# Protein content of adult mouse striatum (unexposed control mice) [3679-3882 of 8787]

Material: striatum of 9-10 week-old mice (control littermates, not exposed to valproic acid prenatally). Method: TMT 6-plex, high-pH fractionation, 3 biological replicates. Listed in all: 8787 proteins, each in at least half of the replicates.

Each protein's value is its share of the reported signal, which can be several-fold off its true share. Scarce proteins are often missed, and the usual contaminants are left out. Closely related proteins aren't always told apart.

3679. Stam2, Signal transducing adapter molecule 2  61 ppm
3680. Hdac1, Histone deacetylase 1  61 ppm
3681. Rps21, Small ribosomal subunit protein eS21  61 ppm
3682. Akt2, RAC-beta serine/threonine-protein kinase  61 ppm
3683. Kndc1, Kinase non-catalytic C-lobe domain-containing protein 1  61 ppm
3684. Wdr81, WD repeat-containing protein 81  61 ppm
3685. Ca14, Carbonic anhydrase 14  61 ppm
3686. Smg6, Telomerase-binding protein EST1A  61 ppm
3687. Nckap1l, Nck-associated protein 1-like  61 ppm
3688. Svop, Synaptic vesicle 2-related protein  60 ppm
3689. Tnfrsf21, Tumor necrosis factor receptor superfamily member 21  60 ppm
3690. Snx32, Sorting nexin-32  60 ppm
3691. Sugp1, SURP and G-patch domain-containing protein 1  60 ppm
3692. Eif4e, Eukaryotic translation initiation factor 4E  60 ppm
3693. Fam177a1, Protein FAM177A1  60 ppm
3694. Rprd1a, Regulation of nuclear pre-mRNA domain-containing protein 1A  60 ppm
3695. Dennd4c, DENN domain-containing protein 4C  60 ppm
3696. Sphkap, A-kinase anchor protein SPHKAP  60 ppm
3697. Dnajc16, DnaJ homolog subfamily C member 16  60 ppm
3698. Q8C3W1, Uncharacterized protein C1orf198 homolog  60 ppm
3699. Niban2, Protein Niban 2  60 ppm
3700. Srsf2, Serine/arginine-rich splicing factor 2  60 ppm
3701. Ufsp2, Ufm1-specific protease 2  60 ppm
3702. Prpf38b, Pre-mRNA-splicing factor 38B  60 ppm
3703. Jph4, Junctophilin-4  60 ppm
3704. Cfdp1, Craniofacial development protein 1  60 ppm
3705. Irs2, Insulin receptor substrate 2  60 ppm
3706. Rrs1, Ribosome biogenesis regulatory protein homolog  60 ppm
3707. Prkch, Protein kinase C eta type  60 ppm
3708. Elp6, Elongator complex protein 6  60 ppm
3709. Armcx3, Armadillo repeat-containing X-linked protein 3  60 ppm
3710. Fbxo22, F-box only protein 22  60 ppm
3711. Elapor1, Endosome/lysosome-associated apoptosis and autophagy regulator 1  60 ppm
3712. Man2b1, Lysosomal alpha-mannosidase  60 ppm
3713. Jak2, Tyrosine-protein kinase JAK2  60 ppm
3714. Pex5, Peroxisomal targeting signal 1 receptor  60 ppm
3715. Cstf2, Cleavage stimulation factor subunit 2  60 ppm
3716. Irf2bpl, Probable E3 ubiquitin-protein ligase IRF2BPL  60 ppm
3717. Gpr37l1, G-protein coupled receptor 37-like 1  60 ppm
3718. Atox1, Copper transport protein ATOX1  60 ppm
3719. Snx19, Sorting nexin-19  60 ppm
3720. Hmgn5, High mobility group nucleosome-binding domain-containing protein 5  60 ppm
3721. Nrbp2, Nuclear receptor-binding protein 2  60 ppm
3722. Nfx1, Transcriptional repressor NF-X1  60 ppm
3723. Aup1, Lipid droplet-regulating VLDL assembly factor AUP1  60 ppm
3724. Ogfod1, Prolyl 3-hydroxylase OGFOD1  60 ppm
3725. Yars2, Tyrosine--tRNA ligase, mitochondrial  60 ppm
3726. Akr1e2, 1,5-anhydro-D-fructose reductase  60 ppm
3727. Vti1b, Vesicle transport through interaction with t-SNAREs homolog 1B  60 ppm
3728. Tomm5, Mitochondrial import receptor subunit TOM5 homolog  60 ppm
3729. Cherp, Calcium homeostasis endoplasmic reticulum protein  60 ppm
3730. Sco1, Protein SCO1 homolog, mitochondrial  60 ppm
3731. Nf2, Merlin  60 ppm
3732. Fut8, Alpha-(1,6)-fucosyltransferase  60 ppm
3733. Ube2v1, Ubiquitin-conjugating enzyme E2 variant 1  60 ppm
3734. Cntn6, Contactin-6  60 ppm
3735. Fah, Fumarylacetoacetase  60 ppm
3736. Smyd5, Protein-lysine N-trimethyltransferase SMYD5  60 ppm
3737. Snx16, Sorting nexin-16  60 ppm
3738. Galk2, N-acetylgalactosamine kinase  60 ppm
3739. Lmcd1, LIM and cysteine-rich domains protein 1  59 ppm
3740. Ripor2, Rho family-interacting cell polarization regulator 2  59 ppm
3741. Adprs, ADP-ribosylhydrolase ARH3  59 ppm
3742. Pars2, Probable proline--tRNA ligase, mitochondrial  59 ppm
3743. Tmpo, Lamina-associated polypeptide 2, isoforms alpha/zeta  59 ppm
3744. Psmd9, 26S proteasome non-ATPase regulatory subunit 9  59 ppm
3745. Macrod2, ADP-ribose glycohydrolase MACROD2  59 ppm
3746. Rabep2, Rab GTPase-binding effector protein 2  59 ppm
3747. Ptcd1, Pentatricopeptide repeat-containing protein 1, mitochondrial  59 ppm
3748. Parg, Poly(ADP-ribose) glycohydrolase  59 ppm
3749. Stk4, Serine/threonine-protein kinase 4  59 ppm
3750. Mydgf, Myeloid-derived growth factor  59 ppm
3751. Mrps30, Large ribosomal subunit protein mL65  59 ppm
3752. Ik, Protein Red  59 ppm
3753. Fndc3a, Fibronectin type-III domain-containing protein 3A  59 ppm
3754. Abcc1, Multidrug resistance-associated protein 1  59 ppm
3755. Phf2, Lysine-specific demethylase PHF2  59 ppm
3756. Kcnd3, A-type voltage-gated potassium channel KCND3  59 ppm
3757. Commd3, COMM domain-containing protein 3  59 ppm
3758. Rgs12, Regulator of G-protein signaling 12  59 ppm
3759. Comtd1, Catechol O-methyltransferase domain-containing protein 1  59 ppm
3760. Slc25a19, Mitochondrial thiamine pyrophosphate carrier  59 ppm
3761. S100a1, Protein S100-A1  59 ppm
3762. Ift74, Intraflagellar transport protein 74 homolog  59 ppm
3763. C2cd4c, C2 calcium-dependent domain-containing protein 4C  59 ppm
3764. Tmem94, Transmembrane protein 94  59 ppm
3765. Eloa, Elongin-A  59 ppm
3766. Cbx1, Chromobox protein homolog 1  59 ppm
3767. Irf2bp1, Interferon regulatory factor 2-binding protein 1  59 ppm
3768. Thoc1, THO complex subunit 1  59 ppm
3769. Tmem214, Transmembrane protein 214  59 ppm
3770. R3hdm2, R3H domain-containing protein 2  59 ppm
3771. Erlin1, Erlin-1  59 ppm
3772. Magee1, Melanoma-associated antigen E1  59 ppm
3773. Rilpl1, RILP-like protein 1  59 ppm
3774. Cgnl1, Cingulin-like protein 1  59 ppm
3775. Tmx1, Thioredoxin-related transmembrane protein 1  59 ppm
3776. Dusp3, Dual specificity protein phosphatase 3  59 ppm
3777. Wdr18, WD repeat-containing protein 18  58 ppm
3778. Crtac1, Cartilage acidic protein 1  58 ppm
3779. Ptgr2, Prostaglandin reductase 2  58 ppm
3780. Banf1, Barrier-to-autointegration factor  58 ppm
3781. Fabp7, Fatty acid-binding protein, brain  58 ppm
3782. Ubxn1, UBX domain-containing protein 1  58 ppm
3783. Cdc37l1, Hsp90 co-chaperone Cdc37-like 1  58 ppm
3784. Cab39l, Calcium-binding protein 39-like  58 ppm
3785. Zc3h13, Zinc finger CCCH domain-containing protein 13  58 ppm
3786. Mrpl2, Large ribosomal subunit protein uL2m  58 ppm
3787. Otud7b, OTU domain-containing protein 7B  58 ppm
3788. Rmnd5a, E3 ubiquitin-protein ligase RMND5A  58 ppm
3789. Angel2, Protein angel homolog 2  58 ppm
3790. Synpo2, Synaptopodin-2  58 ppm
3791. Tamm41, Phosphatidate cytidylyltransferase, mitochondrial  58 ppm
3792. Luzp2, Leucine zipper protein 2  58 ppm
3793. Mon1b, Vacuolar fusion protein MON1 homolog B  58 ppm
3794. Adck1, AarF domain-containing protein kinase 1  58 ppm
3795. Mboat7, Membrane-bound acylglycerophosphatidylinositol O-acyltransferase MBOAT7  58 ppm
3796. Ccdc85a, Coiled-coil domain-containing protein 85A  58 ppm
3797. Aatk, Serine/threonine-protein kinase LMTK1  58 ppm
3798. Rcc1, Regulator of chromosome condensation  58 ppm
3799. Slu7, Pre-mRNA-splicing factor SLU7  58 ppm
3800. Pelo, Protein pelota homolog  58 ppm
3801. Pcyox1l, Prenylcysteine oxidase 1-like  58 ppm
3802. Fastkd2, FAST kinase domain-containing protein 2, mitochondrial  58 ppm
3803. Zbtb11, Zinc finger and BTB domain-containing protein 11  58 ppm
3804. Smarcd1, SWI/SNF-related matrix-associated actin-dependent regulator of chromatin subfamily D member 1  58 ppm
3805. Lsm14b, Protein LSM14 homolog B  58 ppm
3806. Hm13, Signal peptide peptidase  58 ppm
3807. Rbm4b, RNA-binding protein 4B  58 ppm
3808. Anapc4, Anaphase-promoting complex subunit 4  58 ppm
3809. Trappc4, Trafficking protein particle complex subunit 4  58 ppm
3810. Abcb10, ATP-binding cassette sub-family B member 10, mitochondrial  58 ppm
3811. Taco1, Translational activator of cytochrome c oxidase 1  58 ppm
3812. Rpl37a, Large ribosomal subunit protein eL43  58 ppm
3813. Abca5, Cholesterol transporter ABCA5  58 ppm
3814. Rai1, Retinoic acid-induced protein 1  58 ppm
3815. Slc16a7, Monocarboxylate transporter 2  58 ppm
3816. Cfap36, Cilia- and flagella-associated protein 36  58 ppm
3817. Rexo2, Oligoribonuclease, mitochondrial  58 ppm
3818. Aida, Axin interactor, dorsalization-associated protein  57 ppm
3819. Mcat, Malonyl-CoA-acyl carrier protein transacylase, mitochondrial  57 ppm
3820. Hnrnpf, Heterogeneous nuclear ribonucleoprotein F  57 ppm
3821. Abhd10, Palmitoyl-protein thioesterase ABHD10, mitochondrial  57 ppm
3822. Rsu1, Ras suppressor protein 1  57 ppm
3823. Ppp2r2c, Serine/threonine-protein phosphatase 2A 55 kDa regulatory subunit B gamma isoform  57 ppm
3824. Cep97, Centrosomal protein of 97 kDa  57 ppm
3825. Rras, Ras-related protein R-Ras  57 ppm
3826. Dnal1, Dynein axonemal light chain 1  57 ppm
3827. Tmsb4x, Thymosin beta-4  57 ppm
3828. Txndc9, Thioredoxin domain-containing protein 9  57 ppm
3829. Cpne9, Copine-9  57 ppm
3830. Rbbp9, Serine hydrolase RBBP9  57 ppm
3831. Itpr2, Inositol 1,4,5-trisphosphate-gated calcium channel ITPR2  57 ppm
3832. Cdk5r1, Cyclin-dependent kinase 5 activator 1  57 ppm
3833. Tab1, TGF-beta-activated kinase 1 and MAP3K7-binding protein 1  57 ppm
3834. Pld2, Phospholipase D2  57 ppm
3835. Timm29, Mitochondrial import inner membrane translocase subunit Tim29  57 ppm
3836. Oxnad1, Oxidoreductase NAD-binding domain-containing protein 1  57 ppm
3837. Ash2l, Set1/Ash2 histone methyltransferase complex subunit ASH2  57 ppm
3838. Neto2, Neuropilin and tolloid-like protein 2  57 ppm
3839. Fto, Alpha-ketoglutarate-dependent dioxygenase FTO  57 ppm
3840. N4bp1, NEDD4-binding protein 1  57 ppm
3841. Spire1, Protein spire homolog 1  57 ppm
3842. Cpne8, Copine-8  57 ppm
3843. Ppp1r1a, Protein phosphatase 1 regulatory subunit 1A  57 ppm
3844. Mad1l1, Mitotic spindle assembly checkpoint protein MAD1  57 ppm
3845. Dstyk, Dual serine/threonine and tyrosine protein kinase  57 ppm
3846. Phaf1, Phagosome assembly factor 1  57 ppm
3847. Nxf1, Nuclear RNA export factor 1  57 ppm
3848. Trappc1, Trafficking protein particle complex subunit 1  57 ppm
3849. Acp6, Lysophosphatidic acid phosphatase type 6  57 ppm
3850. Gpatch8, G patch domain-containing protein 8  57 ppm
3851. Clcn4, H(+)/Cl(-) exchange transporter 4  57 ppm
3852. Arfip1, Arfaptin-1  57 ppm
3853. Obscn, Obscurin  57 ppm
3854. Ulk3, Serine/threonine-protein kinase ULK3  57 ppm
3855. Snx13, Sorting nexin-13  57 ppm
3856. Cuedc2, CUE domain-containing protein 2  57 ppm
3857. Itih5, Inter-alpha-trypsin inhibitor heavy chain H5  57 ppm
3858. Smpd4, Sphingomyelin phosphodiesterase 4  57 ppm
3859. Ankrd34b, Ankyrin repeat domain-containing protein 34B  57 ppm
3860. Fbxo2, F-box only protein 2  56 ppm
3861. Cbl, E3 ubiquitin-protein ligase CBL  56 ppm
3862. Otud4, OTU domain-containing protein 4  56 ppm
3863. Plcd1, 1-phosphatidylinositol 4,5-bisphosphate phosphodiesterase delta-1  56 ppm
3864. Smg8, Nonsense-mediated mRNA decay factor SMG8  56 ppm
3865. Wdsub1, WD repeat, SAM and U-box domain-containing protein 1  56 ppm
3866. Stk24, Serine/threonine-protein kinase 24  56 ppm
3867. Slc25a15, Mitochondrial ornithine transporter 1  56 ppm
3868. Fgf12, Fibroblast growth factor 12  56 ppm
3869. Nek1, Serine/threonine-protein kinase Nek1  56 ppm
3870. Bag1, BAG family molecular chaperone regulator 1  56 ppm
3871. Tamalin, General receptor for phosphoinositides 1-associated scaffold protein  56 ppm
3872. Camk1, Calcium/calmodulin-dependent protein kinase type 1  56 ppm
3873. Sin3a, Paired amphipathic helix protein Sin3a  56 ppm
3874. Phpt1, 14 kDa phosphohistidine phosphatase  56 ppm
3875. Peg3, Paternally-expressed gene 3 protein  56 ppm
3876. Phf5a, PHD finger-like domain-containing protein 5A  56 ppm
3877. Clic6, Chloride intracellular channel protein 6  56 ppm
3878. Ptp4a2, Protein tyrosine phosphatase type IVA 2  56 ppm
3879. Pycr3, Pyrroline-5-carboxylate reductase 3  56 ppm
3880. Bbs2, BBSome complex member BBS2  56 ppm
3881. Alyref, THO complex subunit 4  56 ppm
3882. Crtc1, CREB-regulated transcription coactivator 1  56 ppm